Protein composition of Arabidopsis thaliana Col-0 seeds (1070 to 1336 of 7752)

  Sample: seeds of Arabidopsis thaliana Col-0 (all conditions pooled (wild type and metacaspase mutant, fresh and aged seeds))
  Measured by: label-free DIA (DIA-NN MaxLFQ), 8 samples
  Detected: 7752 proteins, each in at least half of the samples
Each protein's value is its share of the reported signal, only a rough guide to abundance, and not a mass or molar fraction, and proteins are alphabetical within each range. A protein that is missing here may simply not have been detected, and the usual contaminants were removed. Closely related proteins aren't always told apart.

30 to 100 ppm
{"gene name": "AAE7", "name": "Acetate/butyrate--CoA ligase AAE7, peroxisomal"}
{"gene name": "ABCC14", "name": "ABC transporter C family member 14"}
{"gene name": "ABCC5", "name": "ABC transporter C family member 5"}
{"gene name": "ABCF1", "name": "ABC transporter F family member 1"}
{"gene name": "ACS", "name": "Acetyl-coenzyme A synthetase, chloroplastic/glyoxysomal"}
{"gene name": "ACT4/ACT12", "name": "Actin-4"}
{"gene name": "ACX4", "name": "Acyl-coenzyme A oxidase 4, peroxisomal"}
{"gene name": "AHA1", "name": "ATPase 1, plasma membrane-type"}
{"gene name": "AL6", "name": "PHD finger protein ALFIN-LIKE 6"}
{"gene name": "ALBA1", "name": "Alba DNA/RNA-binding protein"}
{"gene name": "ALDH2C4", "name": "Aldehyde dehydrogenase family 2 member C4"}
{"gene name": "ANN2", "name": "Annexin D2"}
{"gene name": "APT1", "name": "Adenine phosphoribosyltransferase 1, chloroplastic"}
{"gene name": "ASD2", "name": "Alpha-L-arabinofuranosidase 2"}
{"gene name": "ASNAP2", "name": "Alpha-soluble NSF attachment protein 2"}
{"gene name": "At1g08110", "name": "Lactoylglutathione lyase"}
{"gene name": "At1g08370", "name": "mRNA-decapping enzyme-like protein"}
{"gene name": "At1g11360", "name": "AT1G11360 protein"}
{"gene name": "At1g12230", "name": "transaldolase"}
{"gene name": "At1g21440", "name": "At1g21440"}
{"gene name": "At1g21670", "name": "DPP6 amino-terminal domain protein"}
{"gene name": "At1g30630", "name": "Coatomer subunit epsilon-1"}
{"gene name": "At1g35190", "name": "2-oxoglutarate (2OG) and Fe(II)-dependent oxygenase superfamily protein"}
{"gene name": "At1g48440", "name": "Endoplasmic reticulum transmembrane protein"}
{"gene name": "At1g52360", "name": "Coatomer subunit beta'-2"}
{"gene name": "At1g56190", "name": "Phosphoglycerate kinase 2, chloroplastic"}
{"gene name": "At1g79010", "name": "NADH dehydrogenase [ubiquinone] iron-sulfur protein 8-A, mitochondrial"}
{"gene name": "At2g03510", "name": "Expressed protein"}
{"gene name": "At2g19940", "name": "Probable N-acetyl-gamma-glutamyl-phosphate reductase, chloroplastic"}
{"gene name": "At2g21870", "name": "Probable ATP synthase 24 kDa subunit, mitochondrial"}
{"gene name": "At2g25950", "name": "At2g25950"}
{"gene name": "At2g27680", "name": "At2g27680/F15K20.22"}
{"gene name": "At2g34460", "name": "Uncharacterized protein At2g34460, chloroplastic"}
{"gene name": "At2g38710", "name": "Uncharacterized protein At2g38710"}
{"gene name": "At2g40290", "name": "Eukaryotic translation initiation factor 2 subunit alpha homolog"}
{"gene name": "At2g40660", "name": "Nucleic acid-binding, OB-fold-like protein"}
{"gene name": "At3g02760", "name": "Histidine--tRNA ligase, cytoplasmic"}
{"gene name": "At3g11780", "name": "MD-2-related lipid recognition domain-containing protein / ML domain-containing protein"}
{"gene name": "At3g17020", "name": "AT3g17020/K14A17_14"}
{"gene name": "At3g19990", "name": "At3g19990"}
{"gene name": "At3g62360", "name": "Carbohydrate-binding-like fold"}
{"gene name": "At3g62400", "name": "Cytochrome c oxidase subunit 5C-2"}
{"gene name": "At3g62530", "name": "ARM repeat superfamily protein"}
{"gene name": "At4g09670", "name": "Uncharacterized oxidoreductase At4g09670"}
{"gene name": "At4g10320", "name": "Isoleucine--tRNA ligase, cytoplasmic"}
{"gene name": "At4g13180", "name": "AT4g13180/F17N18_70"}
{"gene name": "At4g15620", "name": "CASP-like protein 1E2"}
{"gene name": "At4g15630", "name": "CASP-like protein 1E1"}
{"gene name": "At4g18465", "name": "Probable pre-mRNA-splicing factor ATP-dependent RNA helicase DEAH9"}
{"gene name": "At4g22670", "name": "FAM10 family protein At4g22670"}
{"gene name": "At4g28440", "name": "Uncharacterized protein At4g28440"}
{"gene name": "At4g34215", "name": "Probable carbohydrate esterase At4g34215"}
{"gene name": "At4g36210", "name": "Transmembrane/coiled-coil protein (DUF726)"}
{"gene name": "At4g39280", "name": "Phenylalanine--tRNA ligase alpha subunit, cytoplasmic"}
{"gene name": "At5g03820", "name": "GDSL esterase/lipase At5g03820"}
{"gene name": "At5g07360", "name": "Amidase family protein"}
{"gene name": "At5g11560", "name": "ER membrane protein complex subunit 1"}
{"gene name": "At5g15680", "name": "ARM repeat superfamily protein"}
{"gene name": "At5g16010", "name": "3-oxo-5-alpha-steroid 4-dehydrogenase family protein"}
{"gene name": "At5g22580", "name": "Stress-response A/B barrel domain-containing protein At5g22580"}
{"gene name": "At5g36230", "name": "ARM repeat superfamily protein"}
{"gene name": "At5g42100", "name": "Glucan endo-1,3-beta-glucosidase 10"}
{"gene name": "At5g47030", "name": "ATP synthase subunit delta', mitochondrial"}
{"gene name": "At5g51830", "name": "Probable fructokinase-7"}
{"gene name": "At5g52840", "name": "Probable NADH dehydrogenase [ubiquinone] 1 alpha subcomplex subunit 5, mitochondrial"}
{"gene name": "At5g58330", "name": "Malate dehydrogenase [NADP], chloroplastic"}
{"gene name": "At5g66420", "name": "AT5G66420 protein"}
{"gene name": "ATP6", "name": "ATP synthase small subunit 6-A, mitochondrial"}
{"gene name": "ATPC1", "name": "ATP synthase gamma chain 1, chloroplastic"}
{"gene name": "ATTI4", "name": "Defensin-like protein 196"}
{"gene name": "BAM5", "name": "Beta-amylase 5"}
{"gene name": "BCCP1", "name": "Biotin carboxyl carrier protein of acetyl-CoA carboxylase 1, chloroplastic"}
{"gene name": "BETAA-AD", "name": "Beta-adaptin-like protein A"}
{"gene name": "BGLU15", "name": "Beta-glucosidase 15"}
{"gene name": "BGLU40", "name": "Beta-glucosidase 40"}
{"gene name": "BIP3", "name": "Heat shock 70 kDa protein BIP3"}
{"gene name": "C/VIF1", "name": "Cell wall / vacuolar inhibitor of fructosidase 1"}
{"gene name": "CBR2", "name": "NADH-cytochrome b5 reductase-like protein"}
{"gene name": "CCD1", "name": "Carotenoid 9,10(9',10')-cleavage dioxygenase 1"}
{"gene name": "CCR1", "name": "Cinnamoyl-CoA reductase 1"}
{"gene name": "CCT7", "name": "T-complex protein 1 subunit eta"}
{"gene name": "CHI1", "name": "Chalcone--flavanone isomerase 1"}
{"gene name": "CLPP4", "name": "ATP-dependent Clp protease proteolytic subunit 4, chloroplastic"}
{"gene name": "CLPP6", "name": "ATP-dependent Clp protease proteolytic subunit 6, chloroplastic"}
{"gene name": "CLPR4", "name": "ATP-dependent Clp protease proteolytic subunit-related protein 4, chloroplastic"}
{"gene name": "CML27", "name": "Probable calcium-binding protein CML27"}
{"gene name": "CP31B", "name": "RNA-binding protein CP31B, chloroplastic"}
{"gene name": "CPA", "name": "N-carbamoylputrescine amidase"}
{"gene name": "CSD3", "name": "Superoxide dismutase [Cu-Zn] 3"}
{"gene name": "CSE", "name": "Caffeoylshikimate esterase"}
{"gene name": "CSP3", "name": "Cold shock domain-containing protein 3"}
{"gene name": "CYC1-2", "name": "Cytochrome c1 2, heme protein, mitochondrial"}
{"gene name": "CYCLASE2", "name": "Cyclase-like protein 2"}
{"gene name": "CYP19-3", "name": "Peptidyl-prolyl cis-trans isomerase CYP19-3"}
{"gene name": "CYP71B37", "name": "Cytochrome P450 71B37"}
{"gene name": "CYP73A5", "name": "Trans-cinnamate 4-monooxygenase"}
{"gene name": "CYP89A2", "name": "Cytochrome P450 89A2"}
{"gene name": "CYSC1", "name": "Bifunctional L-3-cyanoalanine synthase/cysteine synthase C1, mitochondrial"}
{"gene name": "CYSTM7", "name": "Protein CYSTEINE-RICH TRANSMEMBRANE MODULE 7"}
{"gene name": "D2HGDH", "name": "D-2-hydroxyglutarate dehydrogenase, mitochondrial"}
{"gene name": "DAP1", "name": "AT5g60160/f15l12_20"}
{"gene name": "DBP", "name": "Remorin"}
{"gene name": "DDB1A", "name": "DNA damage-binding protein 1a"}
{"gene name": "DIT2-1", "name": "Dicarboxylate transporter 2.1, chloroplastic"}
{"gene name": "DJ1D", "name": "Protein DJ-1 homolog D"}
{"gene name": "DL4860W", "name": "Polyketide cyclase / dehydrase and lipid transport protein"}
{"gene name": "DRP1E", "name": "Phragmoplastin DRP1E"}
{"gene name": "ECH2", "name": "Enoyl-CoA hydratase 2, peroxisomal"}
{"gene name": "ECI2", "name": "Enoyl-CoA delta isomerase 2, peroxisomal"}
{"gene name": "EIF(ISO)4G1", "name": "Eukaryotic translation initiation factor isoform 4G-1"}
{"gene name": "EIF2", "name": "protein-synthesizing GTPase"}
{"gene name": "EIF3G1", "name": "Eukaryotic translation initiation factor 3 subunit G"}
{"gene name": "ERD7", "name": "Protein EARLY-RESPONSIVE TO DEHYDRATION 7, chloroplastic"}
{"gene name": "ERF1-1", "name": "Eukaryotic peptide chain release factor subunit 1-1"}
{"gene name": "ERF1-2", "name": "Eukaryotic peptide chain release factor subunit 1-2"}
{"gene name": "EXPA15", "name": "Expansin-A15"}
{"gene name": "F17A17.6", "name": "thiohydroximate-O-sulfate sulfate/sulfur-lyase (nitrile-forming)"}
{"gene name": "F26K9_270", "name": "Small nuclear ribonucleoprotein Sm D2"}
{"gene name": "F2A19.140", "name": "AT3g61540/F2A19_140"}
{"gene name": "F6I1.15", "name": "At1g16880"}
{"gene name": "FAP3", "name": "Fatty-acid-binding protein 3, chloroplastic"}
{"gene name": "FES1A", "name": "Fes1A"}
{"gene name": "FLA10", "name": "Fasciclin-like arabinogalactan protein 10"}
{"gene name": "FLDH", "name": "NAD(P)-binding Rossmann-fold superfamily protein"}
{"gene name": "FOLB3", "name": "Probable dihydroneopterin aldolase 3"}
{"gene name": "FOLD2", "name": "Bifunctional protein FolD 2"}
{"gene name": "G6PD5", "name": "Glucose-6-phosphate 1-dehydrogenase 5, cytoplasmic"}
{"gene name": "G6PD6", "name": "Glucose-6-phosphate 1-dehydrogenase 6, cytoplasmic"}
{"gene name": "GAMMACAL2", "name": "Gamma carbonic anhydrase-like 2, mitochondrial"}
{"gene name": "GET3A", "name": "ATPase GET3A"}
{"gene name": "GH3.15", "name": "Indole-3-acetic acid-amido synthetase GH3.15"}
{"gene name": "GLDP2", "name": "Glycine dehydrogenase (decarboxylating) 2, mitochondrial"}
{"gene name": "GLO1", "name": "Glycolate oxidase 1"}
{"gene name": "GLYI8", "name": "Expressed protein"}
{"gene name": "GYRBM", "name": "DNA gyrase subunit B, mitochondrial"}
{"gene name": "HDT1", "name": "Histone deacetylase HDT1"}
{"gene name": "HGO", "name": "Homogentisate 1,2-dioxygenase"}
{"gene name": "HIPP27", "name": "Heavy metal-associated isoprenylated plant protein 27"}
{"gene name": "HIR2", "name": "Hypersensitive-induced response protein 2"}
{"gene name": "HSP17.6B", "name": "17.6 kDa class I heat shock protein 2"}
{"gene name": "HSP26.5", "name": "26.5 kDa heat shock protein, mitochondrial"}
{"gene name": "HSP70-17", "name": "Heat shock 70 kDa protein 17"}
{"gene name": "HSP70-9", "name": "Heat shock 70 kDa protein 9, mitochondrial"}
{"gene name": "HSP90-6", "name": "Heat shock protein 90-6, mitochondrial"}
{"gene name": "IIL1", "name": "3-isopropylmalate dehydratase large subunit, chloroplastic"}
{"gene name": "IMDH2", "name": "3-isopropylmalate dehydrogenase 2, chloroplastic"}
{"gene name": "IMDH3", "name": "3-isopropylmalate dehydrogenase 3, chloroplastic"}
{"gene name": "IMPA2", "name": "Importin subunit alpha-2"}
{"gene name": "ITPK1", "name": "Inositol-tetrakisphosphate 1-kinase 1"}
{"gene name": "IVD", "name": "Isovaleryl-CoA dehydrogenase, mitochondrial"}
{"gene name": "JMJD5", "name": "2-oxoglutarate (2OG) and Fe(II)-dependent oxygenase superfamily protein"}
{"gene name": "KDSB", "name": "3-deoxy-manno-octulosonate cytidylyltransferase, mitochondrial"}
{"gene name": "KPNB1", "name": "Importin subunit beta-1"}
{"gene name": "LACS4", "name": "Long chain acyl-CoA synthetase 4"}
{"gene name": "LACS6", "name": "Long chain acyl-CoA synthetase 6, peroxisomal"}
{"gene name": "LAP2", "name": "Leucine aminopeptidase 2, chloroplastic"}
{"gene name": "LDIP", "name": "Voltage-dependent L-type calcium channel subunit"}
{"gene name": "LEA7", "name": "Late embryogenesis abundant protein 7"}
{"gene name": "LHCB1.3/LHCB1.1/LHCB1.2", "name": "Chlorophyll a-b binding protein 1, chloroplastic"}
{"gene name": "LHCB5", "name": "Chlorophyll a-b binding protein CP26, chloroplastic"}
{"gene name": "MDH2", "name": "Malate dehydrogenase 2, cytoplasmic"}
{"gene name": "MEC18.18", "name": "Aha1 domain-containing protein"}
{"gene name": "MES10", "name": "Methylesterase 10"}
{"gene name": "MES6", "name": "Putative methylesterase 6"}
{"gene name": "MIP2", "name": "MAG2-interacting protein 2"}
{"gene name": "MIRO1", "name": "Mitochondrial Rho GTPase 1"}
{"gene name": "MRF3", "name": "MA3 DOMAIN-CONTAINING TRANSLATION REGULATORY FACTOR 3"}
{"gene name": "MSRA3", "name": "Peptide methionine sulfoxide reductase A3"}
{"gene name": "MTHFR1", "name": "Methylenetetrahydrofolate reductase (NADH) 1"}
{"gene name": "MVD1", "name": "Diphosphomevalonate decarboxylase MVD1, peroxisomal"}
{"gene name": "NAT5", "name": "Nucleobase-ascorbate transporter 5"}
{"gene name": "NCER1", "name": "Neutral ceramidase 1"}
{"gene name": "NCL", "name": "Sodium/calcium exchanger NCL"}
{"gene name": "ND2", "name": "NADH-ubiquinone oxidoreductase chain 2"}
{"gene name": "NDC1", "name": "Alternative NAD(P)H-ubiquinone oxidoreductase C1, chloroplastic/mitochondrial"}
{"gene name": "NDPK2", "name": "Nucleoside diphosphate kinase II, chloroplastic"}
{"gene name": "NHD1", "name": "Sodium/proton antiporter 1"}
{"gene name": "NIFS1", "name": "Cysteine desulfurase, mitochondrial"}
{"gene name": "NLP2", "name": "Deaminated glutathione amidase, chloroplastic/cytosolic"}
{"gene name": "NOP56", "name": "Nucleolar protein 56"}
{"gene name": "NPF8.3", "name": "Protein NRT1/ PTR FAMILY 8.3"}
{"gene name": "NRPB3", "name": "DNA-directed RNA polymerases II, IV and V subunit 3"}
{"gene name": "NTF2A", "name": "Nuclear transport factor 2A"}
{"gene name": "OEP161", "name": "Outer envelope pore protein 16-1, chloroplastic"}
{"gene name": "OEP37", "name": "Outer envelope pore protein 37, chloroplastic"}
{"gene name": "PAS2", "name": "Very-long-chain (3R)-3-hydroxyacyl-CoA dehydratase PASTICCINO 2"}
{"gene name": "PDIL1-4", "name": "Protein disulfide isomerase-like 1-4"}
{"gene name": "PDX13", "name": "Pyridoxal 5'-phosphate synthase subunit PDX1.3"}
{"gene name": "PEN6", "name": "Seco-amyrin synthase"}
{"gene name": "PEX11C", "name": "Peroxisomal membrane protein 11C"}
{"gene name": "PGMP", "name": "Phosphoglucomutase, chloroplastic"}
{"gene name": "PHOS32", "name": "Universal stress protein PHOS32"}
{"gene name": "PIP", "name": "Proline iminopeptidase"}
{"gene name": "PKP2", "name": "Plastidial pyruvate kinase 2"}
{"gene name": "PME32", "name": "Probable pectinesterase/pectinesterase inhibitor 32"}
{"gene name": "PMEI6", "name": "Pectinesterase inhibitor 6"}
{"gene name": "PNSL5", "name": "Photosynthetic NDH subunit of lumenal location 5, chloroplastic"}
{"gene name": "PPOX1", "name": "Pyridoxine/pyridoxamine 5'-phosphate oxidase 1, chloroplastic"}
{"gene name": "PPT1", "name": "Phosphoenolpyruvate/phosphate translocator 1, chloroplastic"}
{"gene name": "PSAL", "name": "Photosystem I reaction center subunit XI, chloroplastic"}
{"gene name": "psbA", "name": "Photosystem II protein D1"}
{"gene name": "psbC", "name": "Photosystem II CP43 reaction center protein"}
{"gene name": "psbE", "name": "Cytochrome b559 subunit alpha"}
{"gene name": "PSBP1", "name": "Oxygen-evolving enhancer protein 2-1, chloroplastic"}
{"gene name": "PTEN2A", "name": "Phosphatidylinositol 3,4,5-trisphosphate 3-phosphatase and protein-tyrosine-phosphatase PTEN2A"}
{"gene name": "PYRB", "name": "Aspartate carbamoyltransferase, chloroplastic"}
{"gene name": "RABA4A", "name": "Ras-related protein RABA4a"}
{"gene name": "RABF2B", "name": "Ras-related protein RABF2b"}
{"gene name": "RABG3A", "name": "Ras-related protein RABG3a"}
{"gene name": "RBG2", "name": "Glycine-rich RNA-binding protein 2, mitochondrial"}
{"gene name": "RBG5", "name": "Glycine-rich RNA-binding protein 5, mitochondrial"}
{"gene name": "RBP45B", "name": "Polyadenylate-binding protein RBP45B"}
{"gene name": "RBP47B", "name": "Polyadenylate-binding protein RBP47B"}
{"gene name": "RD2", "name": "Adenine nucleotide alpha hydrolases-like superfamily protein"}
{"gene name": "RD21B", "name": "Probable cysteine protease RD21B"}
{"gene name": "RDL4", "name": "Probable cysteine protease RDL4"}
{"gene name": "RPI3", "name": "Probable ribose-5-phosphate isomerase 3, chloroplastic"}
{"gene name": "RPL11", "name": "Large ribosomal subunit protein uL11c"}
{"gene name": "RPL13AD", "name": "Large ribosomal subunit protein uL13w"}
{"gene name": "RPL15A", "name": "Large ribosomal subunit protein eL15z"}
{"gene name": "RPL5A", "name": "Large ribosomal subunit protein uL18z"}
{"gene name": "RPN12A", "name": "26S proteasome non-ATPase regulatory subunit 8 homolog A"}
{"gene name": "RPS12C", "name": "Small ribosomal subunit protein eS12y"}
{"gene name": "RPS3C", "name": "Small ribosomal subunit protein uS3x"}
{"gene name": "S-ACP-DES1", "name": "Stearoyl-[acyl-carrier-protein] 9-desaturase 1, chloroplastic"}
{"gene name": "SAP1", "name": "Eukaryotic aspartyl protease family protein"}
{"gene name": "SBT1.8", "name": "Subtilisin-like protease SBT1.8"}
{"gene name": "SCAMP3", "name": "Secretory carrier-associated membrane protein 3"}
{"gene name": "SCP2", "name": "Sterol carrier protein 2"}
{"gene name": "SCPL20", "name": "Serine carboxypeptidase-like 20"}
{"gene name": "SCPL35", "name": "Serine carboxypeptidase-like 35"}
{"gene name": "SCS", "name": "Calcium-binding EF-hand family protein"}
{"gene name": "SDRA", "name": "Short-chain dehydrogenase/reductase SDRA"}
{"gene name": "SDT", "name": "Spermidine sinapoyl-CoA acyltransferase"}
{"gene name": "SELO", "name": "Selenoprotein O"}
{"gene name": "SHOU4", "name": ""}
{"gene name": "SPP2", "name": "Probable sucrose-phosphatase 2"}
{"gene name": "SRK2H", "name": "Serine/threonine-protein kinase SRK2H"}
{"gene name": "SSL5", "name": "Protein STRICTOSIDINE SYNTHASE-LIKE 5"}
{"gene name": "SSL8", "name": "Protein STRICTOSIDINE SYNTHASE-LIKE 8"}
{"gene name": "SSU1", "name": "3-isopropylmalate dehydratase small subunit 1"}
{"gene name": "STIC2", "name": "Nucleoid-associated protein At2g24020, chloroplastic"}
{"gene name": "STR9", "name": "Rhodanese-like domain-containing protein 9, chloroplastic"}
{"gene name": "SUMO1", "name": "Small ubiquitin-related modifier 1"}
{"gene name": "SYP71", "name": "Syntaxin-71"}
{"gene name": "T22K7_10", "name": "Nicalin"}
{"gene name": "T5P19_110", "name": "GroES-like zinc-binding alcohol dehydrogenase family protein"}
{"gene name": "TGD2", "name": "Protein TRIGALACTOSYLDIACYLGLYCEROL 2, chloroplastic"}
{"gene name": "TIC110", "name": "Protein TIC110, chloroplastic"}
{"gene name": "TIF3H1", "name": "Eukaryotic translation initiation factor 3 subunit H"}
{"gene name": "TOC75-3", "name": "Protein TOC75-3, chloroplastic"}
{"gene name": "TOPTELOMERE.1", "name": "Retinal-binding protein"}
{"gene name": "TUBA1", "name": "Tubulin alpha-1 chain"}
{"gene name": "TUBB4", "name": "Tubulin beta-4 chain"}
{"gene name": "TUBB5", "name": "Tubulin beta-5 chain"}
{"gene name": "TWD40-1", "name": "Transducin/WD40 repeat-like superfamily protein"}
{"gene name": "UBP12", "name": "Ubiquitin C-terminal hydrolase 12"}
{"gene name": "UCRQ-1", "name": "Cytochrome b-c1 complex subunit 8-1, mitochondrial"}
{"gene name": "UFD1", "name": ""}
{"gene name": "UPL2", "name": "E3 ubiquitin-protein ligase UPL2"}
{"gene name": "UPP", "name": "Uracil phosphoribosyltransferase, chloroplastic"}
{"gene name": "VAMP721", "name": "Vesicle-associated membrane protein 721"}
{"gene name": "VCS", "name": "Enhancer of mRNA-decapping protein 4"}
{"gene name": "VPS26A", "name": "Vacuolar protein sorting-associated protein 26A"}
{"gene name": "VPS26B", "name": "Vacuolar protein sorting-associated protein 26B"}
{"gene name": "VPS35A", "name": "Vacuolar protein sorting-associated protein 35A"}
{"gene name": "VTI11", "name": "Vesicle transport v-SNARE 11"}